## CMAS – N-acylneuraminate cytidylyltransferase, Macaca mulatta

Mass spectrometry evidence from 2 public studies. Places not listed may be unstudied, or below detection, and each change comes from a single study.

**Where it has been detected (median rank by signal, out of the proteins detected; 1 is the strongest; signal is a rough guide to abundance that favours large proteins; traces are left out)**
adrenal gland; rank 260 of 7100 (1 study)
pituitary gland; rank 470 of 7200 (1 study)
supramarginal gyrus; rank 960 of 6200 (1 study)
liver; rank 860 of 4900 (1 study)
superior temporal gyrus; rank 950 of 6000 (1 study)
frontal pole; rank 980 of 6000 (1 study)
spleen; rank 1100 of 6400 (1 study)
ovary; rank 990 of 4400 (1 study)
hippocampus; rank 1300 of 5800 (1 study)
hypothalamus; rank 1300 of 6100 (1 study)
lung; rank 1300 of 6200 (1 study)
fallopian tube; rank 1400 of 6400 (1 study)
stomach; rank 1500 of 6600 (1 study)
kidney; rank 1400 of 5900 (1 study)
aortic arch; rank 1300 of 4800 (1 study)
uterus; rank 1500 of 4800 (1 study)
duodenum; rank 1600 of 5900 (1 study)
primary visual cortex; rank 790 of 1200 (1 study)
thyroid gland; rank 1700 of 5000 (1 study)
carotid artery; rank 1600 of 4500 (1 study)
entorhinal cortex; rank 890 of 1300 (1 study)
pancreas; rank 2000 of 5300 (1 study)
ileocecum; rank 2000 of 5300 (1 study)
facial skin; rank 1700 of 3400 (1 study)
thymus; rank 2400 of 6800 (1 study)
heart; rank 1700 of 3300 (1 study)
skin of back; rank 2200 of 5300 (1 study)
cecum; rank 2500 of 6500 (1 study)
femoral artery; rank 1900 of 3500 (1 study)
femoral vein; rank 1800 of 3300 (1 study)